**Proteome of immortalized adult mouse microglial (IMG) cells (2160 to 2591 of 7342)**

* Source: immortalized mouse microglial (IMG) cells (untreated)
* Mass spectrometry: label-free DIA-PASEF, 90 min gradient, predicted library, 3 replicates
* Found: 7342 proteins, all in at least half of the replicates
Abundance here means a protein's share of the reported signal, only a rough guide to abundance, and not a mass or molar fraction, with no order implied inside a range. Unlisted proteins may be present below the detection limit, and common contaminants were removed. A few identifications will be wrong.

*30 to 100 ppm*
* 3110082I17Rik (RIKEN cDNA 3110082I17 gene)
* Abcc1 (Multidrug resistance-associated protein 1)
* Abcd3 (ATP-binding cassette sub-family D member 3)
* Abcf3 (ATP-binding cassette sub-family F member 3)
* Abhd11 (sn-1-specific diacylglycerol lipase ABHD11)
* Abi1 (Abl interactor 1)
* Acbd3 (Golgi resident protein GCP60)
* Acot13 (Acyl-coenzyme A thioesterase 13)
* Acsl1 (Long-chain-fatty-acid--CoA ligase 1)
* Actb (Actin, cytoplasmic 1)
* Actbl2 (Beta-actin-like protein 2)
* Actr10 (Actin-related protein 10)
* Adpgk (ADP-dependent glucokinase)
* Adprh (ADP-ribosylhydrolase ARH1)
* Agpat5 (1-acyl-sn-glycerol-3-phosphate acyltransferase epsilon)
* Aimp2 (Aminoacyl tRNA synthase complex-interacting multifunctional protein 2)
* Akr1c13 (Aldo-keto reductase family 1 member C13)
* Akr7a2 (Aflatoxin B1 aldehyde reductase member 2)
* Aldh1b1 (Aldehyde dehydrogenase X, mitochondrial)
* Aldh3b1 (Aldehyde dehydrogenase family 3 member B1)
* Anapc2 (Anaphase-promoting complex subunit 2)
* Ap1g2 (AP-1 complex subunit gamma-like 2)
* Ap3s1 (AP-3 complex subunit sigma-1)
* Apmap (Adipocyte plasma membrane-associated protein)
* Apobr (Apolipoprotein B receptor)
* Arfgap1 (ADP-ribosylation factor GTPase-activating protein 1)
* Arfgap2 (ADP-ribosylation factor GTPase-activating protein 2)
* Arfgef2 (Brefeldin A-inhibited guanine nucleotide-exchange protein 2)
* Arhgap10 (Rho GTPase-activating protein 10)
* Arhgap25 (Rho GTPase-activating protein 25)
* Arhgap30 (Rho GTPase-activating protein 30)
* Arid1a (AT-rich interactive domain-containing protein 1A)
* Arih1 (E3 ubiquitin-protein ligase ARIH1)
* Arl2 (ADP-ribosylation factor-like protein 2)
* Ass1 (Argininosuccinate synthase)
* Atp6ap2 (Renin receptor)
* Atp6v0a1 (V-type proton ATPase 116 kDa subunit a 1)
* Atp6v1f (V-type proton ATPase subunit F)
* Atr (Serine/threonine-protein kinase ATR)
* Atrx (Transcriptional regulator ATRX)
* Atxn2 (Ataxin-2)
* Babam2 (BRISC and BRCA1-A complex member 2)
* Bag6 (Large proline-rich protein BAG6)
* Bccip (BRCA2 and CDKN1A-interacting protein)
* Bnip2 (BCL2/adenovirus E1B 19 kDa protein-interacting protein 2)
* Bphl (Serine hydrolase BPHL)
* Brd3 (Bromodomain-containing protein 3)
* Btaf1 (B-TFIID TATA-box-binding protein-associated factor 1)
* Casp3 (Caspase-3)
* Casp8 (Caspase-8)
* Cbfb (Core-binding factor subunit beta)
* Ccdc22 (Coiled-coil domain-containing protein 22)
* Ccdc86 (Coiled-coil domain-containing protein 86)
* Ccdc93 (Coiled-coil domain-containing protein 93)
* Ccs (Copper chaperone for superoxide dismutase)
* Cd37 (Leukocyte antigen CD37)
* Cdc16 (Cell division cycle protein 16 homolog)
* Cdc73 (Parafibromin)
* Cdipt (CDP-diacylglycerol--inositol 3-phosphatidyltransferase)
* Cdk11b (Cyclin-dependent kinase 11B)
* Cdk6 (Cyclin-dependent kinase 6)
* Cdkal1 (Threonylcarbamoyladenosine tRNA methylthiotransferase)
* Chaf1a (Chromatin assembly factor 1 subunit A)
* Chd1 (Chromodomain-helicase-DNA-binding protein 1)
* Cherp (Calcium homeostasis endoplasmic reticulum protein)
* Chmp4b (Charged multivesicular body protein 4b)
* Ciao2a (Cytosolic iron-sulfur assembly component 2A)
* Ciapin1 (Anamorsin)
* Cisd2 (CDGSH iron-sulfur domain-containing protein 2)
* Cit (Citron Rho-interacting kinase)
* Ckap4 (Cytoskeleton-associated protein 4)
* Ckap5 (Cytoskeleton-associated protein 5)
* Cln8 (Protein CLN8)
* Cmss1 (Protein CMSS1)
* Cmtr1 (Cap-specific mRNA (nucleoside-2'-O-)-methyltransferase 1)
* Coa7 (Cytochrome c oxidase assembly factor 7)
* Cog5 (Conserved oligomeric Golgi complex subunit 5)
* Commd2 (COMM domain-containing protein 2)
* Cops4 (COP9 signalosome complex subunit 4)
* Cpox (Oxygen-dependent coproporphyrinogen-III oxidase, mitochondrial)
* Creb1 (Cyclic AMP-responsive element-binding protein 1)
* Crk (Adapter molecule crk)
* Cryz (Quinone oxidoreductase)
* Csf1r (Macrophage colony-stimulating factor 1 receptor)
* Csnk1a1 (Casein kinase I isoform alpha)
* Csnk2a2 (Casein kinase II subunit alpha')
* Ctbp1 (C-terminal-binding protein 1)
* Ctps2 (CTP synthase 2)
* Cul1 (Cullin-1)
* Cwc15 (Spliceosome-associated protein CWC15 homolog)
* Cwf19l1 (CWF19-like protein 1)
* Cyp4v2 (Cytochrome P450 4V2)
* Cyth4 (Cytohesin-4)
* Dab2 (Disabled homolog 2)
* Dcaf7 (DDB1- and CUL4-associated factor 7)
* Dcaf8 (DDB1- and CUL4-associated factor 8)
* Dctn4 (Dynactin subunit 4)
* Ddx20 (Probable ATP-dependent RNA helicase DDX20)
* Decr2 (Peroxisomal 2,4-dienoyl-CoA reductase [(3E)-enoyl-CoA-producing])
* Dennd10 (DENN domain-containing protein 10)
* Dennd4c (DENN domain-containing protein 4C)
* Dglucy (D-glutamate cyclase, mitochondrial)
* Dhdh (Trans-1,2-dihydrobenzene-1,2-diol dehydrogenase)
* Dhrs11 (Dehydrogenase/reductase SDR family member 11)
* Dhrs3 (Short-chain dehydrogenase/reductase 3)
* Dhrs7 (Dehydrogenase/reductase SDR family member 7)
* Dhx16 (RNA helicase)
* Dhx30 (ATP-dependent RNA helicase DHX30)
* Diaph1 (Protein diaphanous homolog 1)
* Dnajc10 (DnaJ homolog subfamily C member 10)
* Dnase2 (Deoxyribonuclease-2-alpha)
* Dock10 (Dedicator of cytokinesis protein 10)
* Dock8 (Dedicator of cytokinesis protein 8)
* Dynlrb1 (Dynein light chain roadblock-type 1)
* Dynlt1 (Dynein light chain Tctex-type 1)
* Echdc1 (Ethylmalonyl-CoA decarboxylase)
* Eci2 (Enoyl-CoA delta isomerase 2)
* Edc3 (Enhancer of mRNA-decapping protein 3)
* Efl1 (Elongation factor-like GTPase 1)
* Eif2ak2 (Interferon-induced, double-stranded RNA-activated protein kinase)
* Eif3m (Eukaryotic translation initiation factor 3 subunit M)
* Eif4g2 (Eukaryotic translation initiation factor 4 gamma 2)
* Eloa (Elongin-A)
* Emc4 (ER membrane protein complex subunit 4)
* Emc8 (ER membrane protein complex subunit 8)
* Emilin2 (EMILIN-2)
* Eno3 (Beta-enolase)
* Ep300 (Histone acetyltransferase p300)
* Ero1b (ERO1-like protein beta)
* Ethe1 (Persulfide dioxygenase ETHE1, mitochondrial)
* Exosc10 (Exosome complex component 10)
* Exosc4 (Exosome complex component RRP41)
* Fads1 (Acyl-CoA (8-3)-desaturase)
* Faf1 (FAS-associated factor 1)
* Faf2 (FAS-associated factor 2)
* Fblim1 (Filamin-binding LIM protein 1)
* Frrs1 (Ferric-chelate reductase 1)
* Fto (Alpha-ketoglutarate-dependent dioxygenase FTO)
* Fxr1 (RNA-binding protein FXR1)
* Fxr2 (RNA-binding protein FXR2)
* Gaa (Lysosomal alpha-glucosidase)
* Gabarap (Gamma-aminobutyric acid receptor-associated protein)
* Gabpa (GA-binding protein alpha chain)
* Gapvd1 (GTPase-activating protein and VPS9 domain-containing protein 1)
* Gemin4 (Gem (Nuclear organelle) associated protein 4)
* Gfm2 (Ribosome-releasing factor 2, mitochondrial)
* Gigyf2 (GRB10-interacting GYF protein 2)
* Git2 (ARF GTPase-activating protein GIT2)
* Gm2a (Ganglioside GM2 activator)
* Gmppa (Mannose-1-phosphate guanylyltransferase regulatory subunit alpha)
* Gmpr (GMP reductase 1)
* Gnl1 (Guanine nucleotide-binding protein-like 1)
* Gopc (Golgi-associated PDZ and coiled-coil motif-containing protein)
* Gpd1l (Glycerol-3-phosphate dehydrogenase 1-like protein)
* Gtf2b (Transcription initiation factor IIB)
* Gtpbp1 (GTP-binding protein 1)
* Guf1 (Translation factor Guf1, mitochondrial)
* H2-K1 (H-2 class I histocompatibility antigen, K-B alpha chain)
* H6pd (GDH/6PGL endoplasmic bifunctional protein)
* Hars2 (Histidine--tRNA ligase, mitochondrial)
* Hat1 (Histone acetyltransferase type B catalytic subunit)
* Hck (Tyrosine-protein kinase HCK)
* Herc4 (Probable E3 ubiquitin-protein ligase HERC4)
* Hexim1 (Protein HEXIM1)
* Hgsnat (Heparan-alpha-glucosaminide N-acetyltransferase)
* Hibch (3-hydroxyisobutyryl-CoA hydrolase, mitochondrial)
* Hsd17b8 ((3R)-3-hydroxyacyl-CoA dehydrogenase)
* Icam1 (Intercellular adhesion molecule 1)
* Icam2 (Intercellular adhesion molecule 2)
* Ifrd2 (Interferon-related developmental regulator 2)
* Il1rn (Interleukin-1 receptor antagonist protein)
* Ints3 (Integrator complex subunit 3)
* Ipo11 (Importin-11)
* Ipo9 (Importin-9)
* Irf2bp2 (Interferon regulatory factor 2-binding protein 2)
* Ist1 (IST1 homolog)
* Itpr1 (Inositol 1,4,5-trisphosphate-gated calcium channel ITPR1)
* Itsn2 (Intersectin-2)
* Jak1 (Tyrosine-protein kinase JAK1)
* Jmjd6 (Bifunctional arginine demethylase and lysyl-hydroxylase JMJD6)
* Jpt1 (Jupiter microtubule associated homolog 1)
* Jpt2 (Jupiter microtubule associated homolog 2)
* Kctd12 (BTB/POZ domain-containing protein KCTD12)
* Kif2a (Kinesin-like protein KIF2A)
* Knl1 (Outer kinetochore KNL1 complex subunit KNL1)
* Lancl1 (Glutathione S-transferase LANCL1)
* Lars2 (Probable leucine--tRNA ligase, mitochondrial)
* Lcmt1 (Leucine carboxyl methyltransferase 1)
* Letmd1 (LETM1 domain-containing protein 1)
* Lin7c (Protein lin-7 homolog C)
* Lnpk (Endoplasmic reticulum junction formation protein lunapark)
* Lsm14a (Protein LSM14 homolog A)
* Macf1 (Microtubule-actin cross-linking factor 1, isoforms 1/2/3/4)
* Mapk3 (Mitogen-activated protein kinase 3)
* Max (Protein max)
* Maz (Myc-associated zinc finger protein)
* Mccc2 (Methylcrotonoyl-CoA carboxylase beta chain, mitochondrial)
* Mdn1 (Midasin)
* Mmgt1 (ER membrane protein complex subunit 5)
* Mms19 (MMS19 nucleotide excision repair protein homolog)
* Mndal (Myeloid cell nuclear differentiation antigen-like protein)
* Mob2 (MOB kinase activator 2)
* Morf4l1 (Mortality factor 4-like protein 1)
* Mre11 (Double-strand break repair protein MRE11)
* Mrpl15 (Large ribosomal subunit protein uL15m)
* Mrpl21 (Large ribosomal subunit protein bL21m)
* Mrpl30 (Large ribosomal subunit protein uL30m)
* Mrpl40 (Large ribosomal subunit protein mL40)
* Mrpl41 (Large ribosomal subunit protein mL41)
* Mrpl47 (Large ribosomal subunit protein uL29m)
* Mrpl53 (Large ribosomal subunit protein mL53)
* Mrps10 (Small ribosomal subunit protein uS10m)
* Mrps14 (Small ribosomal subunit protein uS14m)
* Mrps2 (Small ribosomal subunit protein uS2m)
* Mrps25 (Small ribosomal subunit protein mS25)
* Msra (Mitochondrial peptide methionine sulfoxide reductase)
* Msto1 (Protein misato homolog 1)
* Mta1 (Metastasis-associated protein MTA1)
* Mtif2 (Translation initiation factor IF-2, mitochondrial)
* Mtx2 (Metaxin-2)
* Mvb12a (Multivesicular body subunit 12A)
* Myo5a (Unconventional myosin-Va)
* Nadk2 (NAD kinase 2, mitochondrial)
* Nae1 (NEDD8-activating enzyme E1 regulatory subunit)
* Nagk (N-acetyl-D-glucosamine kinase)
* Naxe (NAD(P)H-hydrate epimerase)
* Ncoa3 (Nuclear receptor coactivator 3)
* Ncstn (Nicastrin)
* Ndc1 (Nucleoporin NDC1)
* Ndufa2 (NADH dehydrogenase [ubiquinone] 1 alpha subcomplex subunit 2)
* Nemf (Ribosome quality control complex subunit NEMF)
* Nipsnap1 (Protein NipSnap homolog 1)
* Noa1 (Nitric oxide-associated protein 1)
* Noc3l (Nucleolar complex protein 3 homolog)
* Noc4l (Nucleolar complex protein 4 homolog)
* Nrbp1 (Nuclear receptor-binding protein)
* Nt5c3b (7-methylguanosine phosphate-specific 5'-nucleotidase)
* Nt5dc2 (5'-nucleotidase domain-containing 2)
* Nub1 (NEDD8 ultimate buster 1)
* Nufip2 (FMR1-interacting protein NUFIP2)
* Numa1 (Nuclear mitotic apparatus protein 1)
* Nup160 (Nuclear pore complex protein Nup160)
* Nup58 (Nucleoporin p58/p45)
* Nup62 (Nuclear pore glycoprotein p62)
* Nup85 (Nuclear pore complex protein Nup85)
* Ociad1 (OCIA domain-containing protein 1)
* Osgep (tRNA N6-adenosine threonylcarbamoyltransferase)
* Otud4 (OTU domain-containing protein 4)
* Otulin (Ubiquitin thioesterase otulin)
* Pabpn1 (Polyadenylate-binding protein 2)
* Paf1 (RNA polymerase II-associated factor 1 homolog)
* Papola (Poly(A) polymerase alpha)
* Pbrm1 (Protein polybromo-1)
* Pcmt1 (Protein-L-isoaspartate(D-aspartate) O-methyltransferase)
* Pcyt1a (Choline-phosphate cytidylyltransferase A)
* Pdcd4 (Programmed cell death protein 4)
* Pdk1 ([Pyruvate dehydrogenase (acetyl-transferring)] kinase isozyme 1, mitochondrial)
* Pgm3 (Phosphoacetylglucosamine mutase)
* Pgp (Glycerol-3-phosphate phosphatase)
* Phf3 (PHD finger protein 3)
* Phpt1 (14 kDa phosphohistidine phosphatase)
* Pigs (GPI-anchor transamidase component PIGS)
* Pik3r4 (Phosphoinositide 3-kinase regulatory subunit 4)
* Pin1 (Peptidyl-prolyl cis-trans isomerase NIMA-interacting 1)
* Pip5k1a (Phosphatidylinositol 4-phosphate 5-kinase type-1 alpha)
* Pkn1 (Serine/threonine-protein kinase N1)
* Plgrkt (Plasminogen receptor (KT))
* Plod1 (Procollagen-lysine,2-oxoglutarate 5-dioxygenase 1)
* Plod3 (Multifunctional procollagen lysine hydroxylase and glycosyltransferase LH3)
* Pola1 (DNA polymerase alpha catalytic subunit)
* Pola2 (DNA polymerase alpha subunit B)
* Pold1 (DNA polymerase delta catalytic subunit)
* Pold2 (DNA polymerase delta subunit 2)
* Pold3 (DNA polymerase delta subunit 3)
* Poldip3 (Polymerase delta-interacting protein 3)
* Polr1b (DNA-directed RNA polymerase I subunit RPA2)
* Polr2f (DNA-directed RNA polymerases I, II, and III subunit RPABC2)
* Pon2 (Serum paraoxonase/arylesterase 2)
* Ppfibp1 (Liprin-beta-1)
* Ppie (Peptidyl-prolyl cis-trans isomerase E)
* Ppm1a (Protein phosphatase 1A)
* Ppp1r12a (Protein phosphatase 1 regulatory subunit 12A)
* Ppp4c (Serine/threonine-protein phosphatase 4 catalytic subunit)
* Ppp4r2 (Serine/threonine-protein phosphatase 4 regulatory subunit 2)
* Praf2 (PRA1 family protein 2)
* Prcp (Lysosomal Pro-X carboxypeptidase)
* Prkag1 (5'-AMP-activated protein kinase subunit gamma-1)
* Prkcd (Protein kinase C delta type)
* Prp4k (Serine/threonine-protein kinase PRP4 homolog)
* Prpf38a (Pre-mRNA-splicing factor 38A)
* Psen1 (Presenilin-1)
* Psmd10 (26S proteasome non-ATPase regulatory subunit 10)
* Ptgr3 (Prostaglandin reductase-3)
* Q9D937 (Uncharacterized protein C11orf98 homolog)
* Rab34 (Ras-related protein Rab-34)
* Rab6b (Ras-related protein Rab-6B)
* Rabggta (Geranylgeranyl transferase type-2 subunit alpha)
* Rad50 (DNA repair protein RAD50)
* Ranbp10 (Ran-binding protein 10)
* Rars2 (Probable arginine--tRNA ligase, mitochondrial)
* Rbm10 (RNA-binding protein 10)
* Rbm15 (RNA-binding protein 15)
* Rbm19 (Probable RNA-binding protein 19)
* Rbm26 (RNA-binding protein 26)
* Rbms1 (RNA-binding motif, single-stranded-interacting protein 1)
* Rdh13 (Retinol dehydrogenase 13)
* Renbp (N-acylglucosamine 2-epimerase)
* Rexo4 (RNA exonuclease 4)
* Rfc3 (Replication factor C subunit 3)
* Rfc4 (Replication factor C subunit 4)
* Rftn1 (Raftlin)
* Riox2 (Ribosomal oxygenase 2)
* Rnf213 (E3 ubiquitin-protein ligase RNF213)
* Rp2 (Protein XRP2)
* Rpap3 (RNA polymerase II-associated protein 3)
* Rprd2 (Regulation of nuclear pre-mRNA domain-containing protein 2)
* Rps6kb1 (Ribosomal protein S6 kinase beta-1)
* Rrp8 (Ribosomal RNA-processing protein 8)
* Rtf1 (RNA polymerase-associated protein RTF1 homolog)
* Rufy1 (RUN and FYVE domain-containing protein 1)
* Sash1 (SAM and SH3 domain-containing protein 1)
* Scaf11 (SR-related CTD-associated factor 11)
* Scamp4 (Secretory carrier-associated membrane protein 4)
* Sco2 (Protein SCO2 homolog, mitochondrial)
* Sec23a (Protein transport protein Sec23A)
* Sec24a (Protein transport protein Sec24A)
* Sec24d (Sec24-related gene family, member D (S. cerevisiae))
* Sephs1 (Selenide, water dikinase 1)
* Shfl (Shiftless antiviral inhibitor of ribosomal frameshifting protein homolog)
* Sigmar1 (Sigma non-opioid intracellular receptor 1)
* Skic2 (Superkiller complex protein 2)
* Skic3 (Superkiller complex protein 3)
* Skp1 (S-phase kinase-associated protein 1)
* Slc12a4 (Solute carrier family 12 member 4)
* Slc17a5 (Sialin)
* Slc29a1 (Equilibrative nucleoside transporter 1)
* Slc31a1 (High affinity copper uptake protein 1)
* Slc35b2 (Adenosine 3'-phospho 5'-phosphosulfate transporter 1)
* Slc35f6 (Solute carrier family 35 member F6)
* Slc37a2 (Glucose-6-phosphate exchanger SLC37A2)
* Slc38a1 (Sodium-coupled neutral amino acid symporter 1)
* Slc43a2 (Large neutral amino acids transporter small subunit 4)
* Smpd4 (Sphingomyelin phosphodiesterase 4)
* Snip1 (Smad nuclear-interacting protein 1)
* Snrpc (U1 small nuclear ribonucleoprotein C)
* Spryd7 (SPRY domain-containing protein 7)
* Srsf10 (Serine/arginine-rich splicing factor 10)
* Ssu72 (RNA polymerase II subunit A C-terminal domain phosphatase SSU72)
* Stat6 (Signal transducer and transcription activator 6)
* Stk24 (Serine/threonine-protein kinase 24)
* Strn (Striatin)
* Strn3 (Striatin-3)
* Strn4 (Striatin-4)
* Sumo1 (Small ubiquitin-related modifier 1)
* Supt4h1a/Supt4h1b (Transcription elongation factor SPT4-A)
* Supt6h (Transcription elongation factor SPT6)
* Syngr2 (Synaptogyrin-2)
* Synj2bp (Synaptojanin-2-binding protein)
* Tamm41 (Phosphatidate cytidylyltransferase, mitochondrial)
* Tango2 (Transport and Golgi organization 2 homolog)
* Tbcd (Tubulin-specific chaperone D)
* Tex264 (Testis-expressed protein 264 homolog)
* Tfb2m (Dimethyladenosine transferase 2, mitochondrial)
* Thumpd3 (tRNA (guanine(6)-N(2))-methyltransferase THUMP3)
* Timm10 (Mitochondrial import inner membrane translocase subunit Tim10)
* Timm13 (Mitochondrial import inner membrane translocase subunit Tim13)
* Timm17b (Mitochondrial import inner membrane translocase subunit Tim17-B)
* Timm29 (Mitochondrial import inner membrane translocase subunit Tim29)
* Tiprl (TIP41-like protein)
* Tjp2 (Tight junction protein 2)
* Tlr2 (Toll-like receptor 2)
* Tlr7 (Toll-like receptor 7)
* Tma7 (Translation machinery-associated protein 7)
* Tmem11 (Transmembrane protein 11, mitochondrial)
* Tmem160 (Transmembrane protein 160)
* Tmem165 (Putative divalent cation/proton antiporter TMEM165)
* Tmem30a (Cell cycle control protein 50A)
* Tmem41b (Transmembrane protein 41B)
* Tmx4 (Thioredoxin-related transmembrane protein 4)
* Tpcn1 (Two pore calcium channel protein 1)
* Tpd52l2 (Tumor protein D54)
* Trip13 (Pachytene checkpoint protein 2 homolog)
* Trmt1 (tRNA (guanine(26)-N(2))-dimethyltransferase)
* Trmt10c (tRNA methyltransferase 10 homolog C)
* Trmt6 (tRNA (adenine(58)-N(1))-methyltransferase non-catalytic subunit TRM6)
* Trpm7 (Transient receptor potential cation channel subfamily M member 7)
* Tst (Thiosulfate sulfurtransferase)
* Tubg1 (Tubulin gamma-1 chain)
* Twf1 (Twinfilin-1)
* Txn2 (Thioredoxin, mitochondrial)
* Tyms (Thymidylate synthase)
* Ube2k (Ubiquitin-conjugating enzyme E2 K)
* Ubfd1 (Ubiquitin domain-containing protein UBFD1)
* Ubqln2 (Ubiquilin-2)
* Ubr2 (E3 ubiquitin-protein ligase UBR2)
* Ubxn4 (UBX domain-containing protein 4)
* Ufl1 (E3 UFM1-protein ligase 1)
* Unc119 (Protein unc-119 homolog A)
* Urod (Uroporphyrinogen decarboxylase)
* Utp6 (U3 small nucleolar RNA-associated protein 6 homolog)
* Vamp4 (Vesicle-associated membrane protein 4)
* Vcl (Vinculin)
* Vma21 (Vacuolar ATPase assembly integral membrane protein Vma21)
* Vps16 (Vacuolar protein sorting-associated protein 16 homolog)
* Vps18 (Vacuolar protein sorting-associated protein 18 homolog)
* Vps25 (Vacuolar protein-sorting-associated protein 25)
* Vps33a (Vacuolar protein sorting-associated protein 33A)
* Vps45 (Vacuolar protein sorting-associated protein 45)
* Vwa8 (von Willebrand factor A domain-containing protein 8)
* Wasf2 (Actin-binding protein WASF2)
* Washc2 (WASH complex subunit 2)
* Washc4 (WASH complex subunit 4)
* Wdr37 (WD repeat-containing protein 37)
* Wdr48 (WD repeat-containing protein 48)
* Wdr55 (WD repeat-containing protein 55)
* Wdr74 (WD repeat-containing protein 74)
* Wdr91 (WD repeat-containing protein 91)
* Wipi2 (WD repeat domain phosphoinositide-interacting protein 2)
* Xab2 (Pre-mRNA-splicing factor SYF1)
* Xpo4 (Exportin-4)
* Xpo5 (Exportin-5)
* Xpo7 (Exportin-7)
* Xrn1 (5'-3' exoribonuclease 1)
* Yipf3 (Protein YIPF3)
* Yipf4 (Protein YIPF4)
* Zfpl1 (Zinc finger protein-like 1)
* Zmat2 (Zinc finger matrin-type protein 2)
* Znf326 (DBIRD complex subunit ZNF326)
* Znf593 (Zinc finger protein 593)
* Znf622 (Cytoplasmic 60S subunit biogenesis factor ZNF622)
* Znf668 (Zinc finger protein 668)
* Znhit6 (Box C/D snoRNA protein 1)